# Wnk2 Serine/threonine-protein kinase WNK2, Mus musculus

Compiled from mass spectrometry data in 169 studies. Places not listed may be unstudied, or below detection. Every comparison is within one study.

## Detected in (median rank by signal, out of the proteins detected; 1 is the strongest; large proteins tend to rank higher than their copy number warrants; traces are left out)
- thalamus — #930 of 8800 (1 study)
- late 1-cell embryo — #980 of 5200 (2 studies, 800 to 1100)
- germinal vesicle oocytes — #840 of 3800 (2 studies, 650 to 1000)
- late 2-cell embryo — #1000 of 5200 (2 studies, 850 to 1200)
- mini-oocytes — #1100 of 6000 (1 study)
- prefrontal cortex — #1200 of 5600 (4 studies, 1100 to 1500)
- frontal cortex — #1200 of 5400 (2 studies, 840 to 1500)
- MII oocytes — #1200 of 5200 (3 studies, 790 to 1200)
- 4-cell embryo — #1100 of 3600 (2 studies, 1000 to 1200)
- full-grown oocytes — #1100 of 3200 (2 studies, 940 to 1300)
- 8-cell embryo — #1300 of 3900 (2 studies)
- cultured hippocampal neurons — #1400 of 4400 (1 study)
- blastocyst — #1400 of 4400 (3 studies, 1400 to 2500)
- oocytes — #990 of 2000 (7 studies, 260 to 1800)
- 1-cell embryo — #1100 of 2500 (1 study)
- striatum — #1700 of 5700 (7 studies, 560 to 2900)
- cortical neurons (Mus musculus with West Nile virus) — #1600 of 4800 (1 study)
- olfactory bulb — #1600 of 4800 (2 studies, 1400 to 1800)
- cerebral cortex — #1900 of 6300 (11 studies, middle half 1200 to 2100)
- 2-cell embryo — #1200 of 2200 (1 study)
- corpus callosum — #1800 of 5100 (2 studies, 1100 to 2500)
- pancreas — #2100 of 7000 (3 studies, 1100 to 2900)
- cortical neurons — #2000 of 5800 (6 studies, 1200 to 3500)
- nucleus accumbens — #1900 of 5400 (1 study)
- midbrain — #1900 of 5100 (1 study)
- brain — #2000 of 5800 (34 studies, middle half 1400 to 2400)
- hippocampus — #1900 of 4900 (29 studies, middle half 1600 to 2300)
- hypothalamus — #2200 of 6200 (6 studies, 1200 to 3800)
- neocortex — #2000 of 5100 (1 study)
- cerebellum — #2200 of 6000 (7 studies, 1200 to 2800)
- dentate gyrus — #2000 of 4700 (1 study)
- medial prefrontal cortex — #1400 of 2400 (1 study)
- cortex — #2200 of 5400 (2 studies, 2000 to 2500)
- primary neurons — #2900 of 9200 (1 study)
- quadriceps muscle — #1900 of 4000 (1 study)
- embryo head — #2700 of 7400 (1 study)
- embryonic cerebral cortex — #2500 of 6200 (2 studies)
- mixed forebrain culture — #1900 of 3300 (1 study)
- cortical GFP-negative cells — #2100 of 3900 (2 studies, 1900 to 2300)
- forebrain — #2900 of 7600 (1 study)
- retina — #2600 of 5900 (6 studies, 1400 to 3200)
- hippocampal neurons — #3100 of 7300 (2 studies)
- skeletal muscle — #2400 of 3700 (1 study)
- lung tumor — #2600 of 4400 (1 study)
- heart — #2300 of 3400 (3 studies, 1400 to 3000)
- embryonic fibroblasts — #3500 of 6600 (2 studies, 3200 to 3800)
- kidney — #4100 of 8200 (2 studies, 3900 to 4200)
- microglia — #4000 of 7800 (2 studies, 3700 to 4400)
- astrocytes — #3600 of 6200 (1 study)
- Paneth cells (Mus musculus with Salmonella enterica) — #3200 of 4600 (1 study)
- neural retina — #3800 of 6200 (2 studies, 2900 to 4700)
- pancreatic islets — #4400 of 8500 (2 studies, 3600 to 5200)
- skin fibroblasts — #3700 of 5400 (1 study)
- liver — #3800 of 5700 (3 studies, 2700 to 3800)
- visceral adipose tissue — #4800 of 8700 (1 study)
- round spermatids — #4500 of 7000 (1 study)
- small intestine — #4700 of 6900 (1 study)
- spermatocytes — #4700 of 7000 (1 study)
- large intestine — #5100 of 7300 (1 study)
- stomach — #5300 of 7700 (2 studies, 4900 to 5600)
- MIN6 cells — #5700 of 8300 (1 study)

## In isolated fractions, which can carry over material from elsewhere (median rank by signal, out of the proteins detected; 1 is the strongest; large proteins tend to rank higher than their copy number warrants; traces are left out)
- cerebral cortex, synaptoneurosomes — #980 of 8600 (1 study)
- hippocampus, cytosol — #1100 of 7800 (1 study)
- cerebral cortex, synaptosomes — #1000 of 6400 (2 studies, 980 to 1100)
- cerebral cortex, cytosol — #1200 of 8200 (1 study)
- hippocampus, synaptosomes — #1200 of 6400 (2 studies, 1100 to 1300)
- brain, membranes — #980 of 4300 (2 studies, 850 to 1100)
- striatum, synaptosomes — #1900 of 7800 (1 study)

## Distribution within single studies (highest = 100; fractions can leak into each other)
- brain 100, liver 19, kidney 18
- late 2-cell embryo 100, 4-cell embryo 96, MII oocytes 93, late 1-cell embryo 93, down to blastocyst 39
- brain 100, liver 35, kidney 29
- brain 100, skeletal muscle 47, stomach 44, large intestine 34
- fractions of neural stem cells: cytosol 100, whole 81, nucleus 24

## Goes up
- mTOR inhibitor (5 days) vs normal E4.5 — single pre-implantation mouse embryos — 1.7x (n=4)
- wild-type Citrobacter rodentium infection vs uninfected — intestinal epithelial cells isolated from the colon of mice — 1.3x (n=2)
- E15.5 vs E14 — neocortex lysate of CD-1 mice — 3.1x (n=3)
- postnatal day 5 vs day 2 — oocytes isolated from mouse ovaries — 3.4x (n=6)
- zygotene vs leptotene spermatocytes — sorted male germ cells from mouse testis — 1.5x (n=3)

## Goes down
- FOXO inhibitor vs none, both under mTOR inhibitor for 5 days — single pre-implantation mouse embryos — 1.7x (n=4)
- DSS colitis day 10 vs healthy — decellularized extracellular matrix of colon from mice — 3.3x (n=5)
- Pkp2 conditional knockout vs control — right ventricle of mice — 1.4x (n=5)
- high-fat diet, L-NAME and chronic hypoxia vs standard chow diet — right ventricle of adult mice — 1.7x (n=4)
- early pachytene vs zygotene spermatocytes — sorted male germ cells from mouse testis — 1.5x (n=3)

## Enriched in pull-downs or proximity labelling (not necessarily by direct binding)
- astrocyte TurboID pull-down vs tdTomato control pull-down, both PBS-injected — streptavidin pull-downs of biotinylated proteins from cortex of adult mice with astrocyte-specific AAV expression — 2.6x (n=3)
- astrocyte TurboID pull-down vs tdTomato control pull-down, both LPS-injected — streptavidin pull-downs of biotinylated proteins from cortex of adult mice with astrocyte-specific AAV expression — 3.7x (n=3)
- neurofascin-155-TurboID proximity labelling vs no-TurboID control — streptavidin pull-downs from sternocleidomastoid muscle of biotin-injected mice — quantified only in Nfasc-TurboID (n=2)
- APEX2 labeling vs APEX2-negative control — streptavidin pull-downs from striatum of adult mice with APEX2 expressed in dopaminergic neurons — 7.6x (n=4)

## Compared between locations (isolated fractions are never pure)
- brain capillary fraction vs whole brain lysate — Mus musculus — 2.6x lower (n=4)
- GFP-positive interneurons vs GFP-negative cells, both sham — Mus musculus — 1.6x lower (n=6)
- dorsal spinal cord vs dorsal root ganglia — Mus musculus — quantified only in Spinal cord (n=6)
- kidney vs brain — Mus musculus — 5.6x lower (n=2)
- kidney vs brain — Mus musculus — 3.5x lower (n=2)
- liver vs brain — Mus musculus — 5.2x lower (n=2)
- liver vs brain — Mus musculus — 2.9x lower (n=2)
- nucleus vs whole cell input — mouse neural stem cells — 3.1x lower (n=4)
- nucleus vs cytosol — mouse neural stem cells — 3.9x lower (n=4)

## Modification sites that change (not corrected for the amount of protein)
- S107 phosphorylation (Q3UH66): TrkC D240A;D242A knock-in vs wild type — cortex of 4-6 week-old mice — 1.4x lower (n=4)
- S1566 phosphorylation (Q3UH66): high KCl (56 mM, 5 min) vs low KCl (5.6 mM, 5 min) — cultured hippocampal neurons from mouse embryos (DIV21) — 1.6x higher (n=4)
- S1661 phosphorylation (Q3UH66): enalapril and metoprolol vs saline, in sham-operated mice — left ventricle tissue of adult mice — 2.4x higher (n=6)
- S1673 phosphorylation (Q3UH66): high KCl (56 mM, 5 min) vs low KCl (5.6 mM, 5 min) — cultured hippocampal neurons from mouse embryos (DIV21) — 2.3x lower (n=4)
- S1685 phosphorylation (Q3UH66): high KCl (56 mM, 5 min) vs low KCl (5.6 mM, 5 min) — cultured hippocampal neurons from mouse embryos (DIV21) — 2.2x lower (n=4)
- S1763 phosphorylation (Q3UH66): high KCl (56 mM, 5 min) vs low KCl (5.6 mM, 5 min) — cultured hippocampal neurons from mouse embryos (DIV21) — 1.7x lower (n=4)
- S1770 phosphorylation (Q3UH66): high KCl (56 mM, 5 min) vs low KCl (5.6 mM, 5 min) — cultured hippocampal neurons from mouse embryos (DIV21) — 1.3x higher (n=4)
- S1797 phosphorylation (Q3UH66): compound 258 (30 min) vs vehicle (30 min) — muscle bundles of mice — 1.8x higher (n=5)
- T1802 phosphorylation (Q3UH66): high KCl (56 mM, 5 min) vs low KCl (5.6 mM, 5 min) — cultured hippocampal neurons from mouse embryos (DIV21) — 1.6x lower (n=4)